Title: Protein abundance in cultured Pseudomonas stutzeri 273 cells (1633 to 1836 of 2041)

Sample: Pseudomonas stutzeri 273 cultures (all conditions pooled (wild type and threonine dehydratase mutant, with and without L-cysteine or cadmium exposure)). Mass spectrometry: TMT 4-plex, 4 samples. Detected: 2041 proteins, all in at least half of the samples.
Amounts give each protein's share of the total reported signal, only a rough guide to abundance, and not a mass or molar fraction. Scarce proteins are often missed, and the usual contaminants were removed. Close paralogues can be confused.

gene_name	accession	description	share (ppm)	seen_in
PK34_05830	A0A0M2RN81	Alcohol dehydrogenase	110	4/4
PS273GM_05310	A0A172WMD3	Ribosomal RNA small subunit methyltransferase D	110	4/4
PS273GM_00355	A0A172WK23	DeoR family transcriptional regulator	110	4/4
CH92_18585	W8RBC5	Oxaloacetate decarboxylase	110	4/4
PS273GM_08960	A0A172WP72	PAS domain-containing sensor histidine kinase	110	4/4
CH92_08250	W8QWW4	ABC transporter	110	4/4
PS273GM_18230	A0A172WU09	Oxidoreductase	110	4/4
PS273GM_18990	A0A172WUE6	Enoyl-CoA hydratase	110	4/4
PS273GM_02610	A0A172WKX6	Stringent starvation protein A	100	4/4
PS273GM_09615	A0A172WPV3	Aldehyde dehydrogenase	100	4/4
htpX	A0A172WWS3	Protease HtpX	100	4/4
PS273GM_09720	A0A172WQ30	Coenzyme A biosynthesis bifunctional protein CoaBC	100	4/4
fnrA	P47200	Transcriptional activator protein FnrA	100	4/4
PS273GM_00810	A0A172WJZ0	Haloacid dehalogenase, type II	100	4/4
PS273GM_00005	A0A172WWI4	GTP pyrophosphokinase	100	4/4
PS273GM_01940	A0A172WKK2	Acriflavine resistance protein B	100	4/4
PS273GM_07820	A0A172WNY5	Histidine kinase	100	4/4
PS273GM_15080	A0A172WSF2	Aldehyde dehydrogenase	100	4/4
folB	F8H0L3	D-erythro-7,8-dihydroneopterin triphosphate 2-epimerase	100	4/4
pdxH	A0A172WSH4	Pyridoxine/pyridoxamine 5-phosphate oxidase	100	4/4
PS273GM_11610	A0A172WQV0	L-serine ammonia-lyase	100	4/4
phnC	A0A172WKG4	Phosphonates import ATP-binding protein PhnC	100	4/4
PS273GM_20750	A0A172WV40	Succinyl-CoA--3-ketoacid-CoA transferase	100	4/4
PS273GM_07885	A0A172WP64	Amino acid-binding protein	100	4/4
PS273GM_00335	A0A172WK77	Calpastatin	100	4/4
PS273GM_05575	A0A172WMG3	Porin	100	4/4
PS273GM_04850	A0A172WM38	Cation acetate symporter	100	4/4
priA	W8RPT6	Primosomal protein N	100	4/4
PS273GM_08215	A0A172WX10	Zinc ABC transporter substrate-binding protein	100	4/4
PSTAB_2339	F8H1E2	Histidine kinase	100	4/4
PS273GM_02375	A0A172WKS3	Competence protein TfoX	99	4/4
rpsU	W8R3J5	30S ribosomal protein S21	99	4/4
PS273GM_06205	A0A172WWU8	Histidine kinase	99	4/4
PS273GM_22120	A0A172WW58	Chemotaxis protein	99	4/4
rpmD	E2RY31	50S ribosomal protein L30	99	4/4
aroC	A0A172WTZ5	Chorismate synthase	99	4/4
CH92_17465	W8R1K2	protein-N(pi)-phosphohistidine--D-fructose phosphotransferase	98	4/4
PS273GM_21930	A0A172WVQ0	VWFA domain-containing protein	98	4/4
bioD	A0A172WM45	ATP-dependent dethiobiotin synthetase BioD	98	4/4
PS273GM_02835	A0A172WLE9	Carbon-nitrogen hydrolase	98	4/4
ubiX	A0A172WLG8	Flavin prenyltransferase UbiX	98	4/4
PS273GM_05305	A0A172WMB0	Peptidase M16	98	4/4
PS273GM_14045	A0A172WX04	MarR family transcriptional regulator	97	3/4
PS273GM_05395	A0A172WMD6	FAD-dependent oxidoreductase	97	4/4
PS273GM_00775	A0A172WKC1	Cystathionine gamma-lyase	97	4/4
PS273GM_13340	A0A172WS04	DNA repair protein RecN	97	4/4
PS273GM_08040	A0A172WP28	Luciferase-like monooxygenase	97	4/4
PS273GM_11415	A0A172WX47	DNA-binding response regulator	97	4/4
PS273GM_09620	A0A172WPV2	(2Fe-2S)-binding protein	97	4/4
PS273GM_09700	A0A172WXG0	DUF4124 domain-containing protein	97	4/4
PS273GM_07490	A0A172WWZ1	DNA methyltransferase	96	4/4
PS273GM_13800	A0A172WWY4	Cell division protein DedD	96	4/4
PS273GM_21610	A0A172WVT0	DUF4892 domain-containing protein	96	4/4
PS273GM_16220	A0A172WTF9	Proteophosphoglycan	96	4/4
PS273GM_15510	A0A172WSG8	UPF0225 protein PS273GM_15510	95	4/4
PS273GM_14955	A0A172WSS3	Diguanylate cyclase	95	4/4
PS273GM_18015	A0A172WU19	Threonylcarbamoyl-AMP synthase	95	4/4
PS273GM_18260	A0A172WUM1	Lipoprotein	95	4/4
PS273GM_00220	A0A172WK59	SCP domain-containing protein	95	4/4
PS273GM_04455	A0A172WM22	Spore protein YkvP/CgeB glycosyl transferase-like domain-containing protein	95	4/4
PS273GM_21935	A0A172WW15	Protein BatD	94	4/4
CH92_10330	W8QYW1	IclR family transcriptional regulator	94	4/4
PS273GM_18640	A0A172WUN3	Cbb3-type cytochrome c oxidase subunit	94	4/4
PS273GM_01090	A0A172WK38	Mechanosensitive ion channel protein MscS	94	4/4
PS273GM_15240	A0A172WSD5	Oxidoreductase	93	4/4
PS273GM_03325	A0A172WLF6	Cytochrome d ubiquinol oxidase subunit III (Cytochrome bd-I oxidase subunit III)	93	4/4
PS273GM_09850	A0A172WPU9	Alpha-amylase	93	4/4
PS273GM_11810	A0A172WQP9	DNA-binding response regulator	93	4/4
PS273GM_20935	A0A172WXB1	Aldo/keto reductase	92	4/4
AB691_1041	W8RAP2	Toluene tolerance ABC efflux transporter, permease	92	4/4
QX25_10580	W8RDA6	Acyltransferase superfamily protein	92	4/4
PS273GM_20055	A0A172WV28	Histidine kinase	92	4/4
PS273GM_00710	A0A172WK27	Circularly permuted type 2 ATP-grasp protein	92	4/4
CAQ69_13895	A0A172WPS8	TonB-dependent siderophore receptor	92	4/4
PS273GM_16260	A0A172WTG1	Arsenate reductase	91	4/4
PS273GM_21615	A0A172WVJ8	Alpha/beta hydrolase	91	4/4
CH92_16615	W8RX27	Uncharacterized protein	91	4/4
rpoS	A0A0D7EBG2	RNA polymerase sigma factor RpoS	91	4/4
PS273GM_05425	A0A172WWT5	Bordetella uptake protein	91	4/4
PS273GM_16265	A0A172WT82	Uncharacterized protein	91	4/4
PS273GM_18850	A0A172WUQ7	Translocation and assembly module TamB C-terminal domain-containing protein	91	4/4
PS273GM_04160	A0A172WM76	Murein transglycosylase	91	4/4
PS273GM_16895	A0A172WTB3	Uncharacterized protein	90	4/4
ruvB	A0A172WSY1	Holliday junction ATP-dependent DNA helicase RuvB	90	4/4
parA	F8H7P8	Chromosome partitioning protein	90	4/4
mtaD	A0A172WXF3	5-methylthioadenosine/S-adenosylhomocysteine deaminase	90	4/4
PS273GM_10650	A0A172WQA4	Histidine ammonia-lyase	90	4/4
cobB	A0A172WV03	NAD-dependent protein deacylase	90	4/4
ruvA	A0A172WT38	Holliday junction ATP-dependent DNA helicase RuvA	90	3/4
PS273GM_02480	A0A172WKU7	dTDP-4-dehydrorhamnose reductase	90	4/4
CH92_18435	W8R220	ATP-dependent helicase	89	4/4
PS273GM_07670	A0A172WXD0	D,D-heptose 1,7-bisphosphate phosphatase	89	4/4
rnd	A0A172WW75	Ribonuclease D	89	4/4
PS273GM_23220	A0A172WWE7	Carboxylic ester hydrolase	89	4/4
PS273GM_15470	A0A172WSM1	MBL fold metallo-hydrolase	89	4/4
PS273GM_02020	A0A172WKX8	Permease	88	4/4
PS273GM_16330	A0A172WTP3	Peroxiredoxin	88	4/4
PS273GM_08630	A0A172WPJ0	Isovaleryl-CoA dehydrogenase	88	4/4
PS273GM_13825	A0A172WRL6	Flavodoxin	88	4/4
PS273GM_17515	A0A172WTH4	Short-chain dehydrogenase	88	4/4
PS273GM_19980	A0A172WUR9	Branched-chain amino acid ABC transporter substrate-binding protein	87	4/4
PS273GM_11820	A0A172WX30	Cyclic diguanosine monophosphate-binding protein	87	4/4
PS273GM_15430	A0A172WSQ4	Uncharacterized protein YjbJ (UPF0337 family)	87	4/4
PS273GM_15375	A0A172WSP3	Nutrient deprivation-induced protein	87	4/4
nirG	Q52524	Siroheme decarboxylase NirG subunit	87	4/4
PS273GM_15030	A0A172WSH9	PepSY domain-containing protein	86	4/4
PS273GM_01550	A0A172WKI5	Twitching motility protein PilT	86	4/4
PS273GM_17980	A0A172WUC1	Two-component sensor histidine kinase	86	4/4
PS273GM_00755	A0A172WWN5	Uncharacterized protein	86	4/4
PS273GM_09190	A0A172WPU6	FAD-dependent protein C-terminal domain-containing protein	85	4/4
PS273GM_17315	A0A172WTY9	TetR family transcriptional regulator	85	4/4
CH92_03930	W8QUM6	Riboflavin biosynthesis protein	85	4/4
PS273GM_05930	A0A172WN04	Zinc-dependent alcohol dehydrogenase	85	4/4
CH92_07210	W8QWA8	Response regulator SirA	84	4/4
PS273GM_07610	A0A172WP09	DUF3375 domain-containing protein	83	4/4
CH92_06005	W8QWK0	RNA-binding protein S4	83	4/4
PS273GM_10935	A0A172WQH7	2-nitropropane dioxygenase	83	4/4
PS273GM_01195	A0A172WK63	Fe-S assembly protein IscX	83	4/4
PS273GM_22675	A0A172WWQ9	Sulfurtransferase	83	4/4
PS273GM_03420	A0A172WLD5	Alanine racemase	83	4/4
PS273GM_02220	A0A172WL80	PLD phosphodiesterase domain-containing protein	82	4/4
PS273GM_16250	A0A172WT20	Cysteine sulfinate desulfinase	82	4/4
radA	W8R430	DNA repair protein RadA	82	4/4
PS273GM_20010	A0A172WUR3	Hybrid sensor histidine kinase/response regulator	82	4/4
PS273GM_20205	A0A172WUW1	ABC transporter substrate-binding protein	82	4/4
rnt	A0A172WSI8	Ribonuclease T	82	4/4
PS273GM_12300	A0A172WRG6	BCCT transporter	82	4/4
PS273GM_19810	A0A172WV77	Alcohol dehydrogenase	80	4/4
panC	A0A172WRF4	Pantothenate synthetase	80	4/4
PS273GM_11635	A0A172WQH5	(Fe-S)-binding protein	80	4/4
PS273GM_07025	A0A172WN54	Sugar dehydrogenase	80	4/4
PS273GM_22060	A0A172WXJ9	Cobalt chelatase	78	4/4
PS273GM_06515	A0A172WNA8	Response regulatory domain-containing protein	77	4/4
PS273GM_06745	A0A172WN34	Sodium:proton antiporter	77	4/4
PS273GM_10500	A0A172WPX0	CDP-6-deoxy-delta-3,4-glucoseen reductase	76	4/4
tgt	A0A172WK85	Queuine tRNA-ribosyltransferase	76	4/4
PS273GM_14060	A0A172WSD1	Coenzyme A pyrophosphatase	76	4/4
PS273GM_17540	A0A172WTS3	Peptidase M42	76	4/4
PS273GM_14120	A0A172WX61	Thiol:disulfide interchange protein	76	3/4
folX	A0A172WUY0	D-erythro-7,8-dihydroneopterin triphosphate epimerase	76	4/4
PS273GM_05875	A0A172WML3	Amino acid transporter	75	4/4
PS273GM_08820	A0A172WPM0	Carbonic anhydrase	74	4/4
PS273GM_07845	A0A172WNJ6	NAD(P)H-quinone oxidoreductase	74	4/4
murI	W8RDQ4	Glutamate racemase	74	4/4
dxr	A0A172WSI0	1-deoxy-D-xylulose 5-phosphate reductoisomerase	73	4/4
PS273GM_17005	A0A172WU02	Serine acetyltransferase	73	4/4
ccmE	A0A172WWH3	Cytochrome c-type biogenesis protein CcmE	73	4/4
A3710_23495	A0A165PFK0	5,10-methylene tetrahydromethanopterin reductase	73	4/4
PS273GM_21495	A0A172WVR1	Acetyltransferase	73	4/4
PS273GM_18440	A0A172WU87	Isochorismatase	73	4/4
lnt	A0A172WM21	Apolipoprotein N-acyltransferase	72	4/4
anmK	A0A172WQF1	Anhydro-N-acetylmuramic acid kinase	72	4/4
msrA	A0A172WM90	Peptide methionine sulfoxide reductase MsrA	72	4/4
PS273GM_05290	A0A172WMB6	Cell division ATP-binding protein FtsE	71	4/4
thiE	A0A172WLQ0	Thiamine-phosphate synthase	71	4/4
PS273GM_01650	A0A172WKF2	Transcriptional regulator	71	4/4
PS273GM_04190	A0A172WX91	Lytic murein transglycosylase B	71	4/4
PS273GM_19500	A0A172WV25	4-alpha-glucanotransferase	70	4/4
PS273GM_15045	A0A172WX13	Hemolysin secretion protein D	70	4/4
PS273GM_19460	A0A172WV38	Glutathione-dependent formaldehyde dehydrogenase	70	4/4
PS273GM_03125	A0A172WLC4	Sorbosone dehydrogenase	69	4/4
PS273GM_15555	A0A172WSW5	Glycine zipper 2TM domain-containing protein	69	4/4
PS273GM_03535	A0A172WLJ4	Aldose 1-epimerase	69	4/4
ptxB	O69052	Probable phosphite transport system-binding protein PtxB	69	4/4
PS273GM_18845	A0A172WX56	Translocation and assembly module subunit TamA	69	4/4
PS273GM_02255	A0A172WKS2	Energy transducer TonB	68	4/4
PS273GM_10865	A0A172WQ85	Ribulose-phosphate 3-epimerase	68	4/4
UF78_13525	A0A0D9AJX4	Histidine kinase	68	4/4
PS273GM_19075	A0A172WUK9	3-phosphoshikimate 1-carboxyvinyltransferase	67	4/4
PS273GM_17985	A0A172WX42	LTXXQ domain protein	66	4/4
PS273GM_05440	A0A172WMW1	DUF2868 domain-containing protein	66	4/4
PS273GM_06135	A0A172WWP6	Two-component sensor histidine kinase	66	4/4
cobT	A0A172WWC5	Nicotinate-nucleotide--dimethylbenzimidazole phosphoribosyltransferase	66	4/4
PS273GM_21155	A0A172WXJ2	DUF1615 domain-containing protein	66	4/4
PS273GM_14880	A0A172WSD0	Transposase	66	4/4
rpsP	A0A1S8EUQ8	30S ribosomal protein S16	66	4/4
PS273GM_04630	A0A172WM01	Lycopene cyclase	65	4/4
PS273GM_03515	A0A172WX50	N-acetylmuramoyl-L-alanine amidase	65	4/4
PS273GM_00080	A0A172WJX2	Uncharacterized protein	65	4/4
PS273GM_12435	A0A172WQY6	Protein nirF	64	4/4
PS273GM_14055	A0A172WRS9	ADP-ribose pyrophosphatase	64	4/4
CH92_05505	W8QWB9	Histidine kinase	64	4/4
malF	A0A172WTU8	Maltose transporter	63	4/4
PS273GM_01300	A0A172WK86	LPS export ABC transporter permease LptF	63	4/4
PS273GM_19930	A0A172WVG0	Quinonprotein alcohol dehydrogenase	63	4/4
PS273GM_20625	A0A172WXN5	Sigma-54-dependent Fis family transcriptional regulator	62	4/4
PS273GM_10345	A0A172WQ41	Adenylate cyclase	62	4/4
PS273GM_01545	A0A172WKP6	PhnB-like domain-containing protein	62	4/4
PS273GM_08970	A0A172WP70	DUF4124 domain-containing protein	62	4/4
QX25_01185	W8RDV3	Bacterioferritin	61	4/4
PS273GM_05325	A0A172WMD1	Aldehyde dehydrogenase	61	4/4
PS273GM_10695	A0A172WQF3	Thiol reductase thioredoxin	61	4/4
PS273GM_22955	A0A172WWJ7	Flagellar hook-length control protein	61	4/4
PS273GM_12500	A0A172WRD9	Transcription factor	61	4/4
CH92_08770	W8QY33	Succinate dehydrogenase	60	4/4
PS273GM_00360	A0A172WJW3	Glycerol-3-phosphate dehydrogenase	60	4/4
PS273GM_02215	A0A172WKQ5	Glyoxalase	60	3/4
PS273GM_08635	A0A172WWU9	Histidine kinase	60	4/4
PK34_21510	A0A0D7DYE0	Transcriptional regulator	60	4/4
PS273GM_20835	A0A172WVC3	Alpha/beta hydrolase	60	4/4
PS273GM_01700	A0A172WKF7	Hydroxypyruvate isomerase	59	4/4
PS273GM_10845	A0A172WQC8	Polyamine ABC transporter substrate-binding protein	59	4/4
PS273GM_03330	A0A172WLA6	Nicotinate-nucleotide diphosphorylase (Carboxylating)	59	4/4
PS273GM_01080	A0A172WK55	Peptidase M23	59	4/4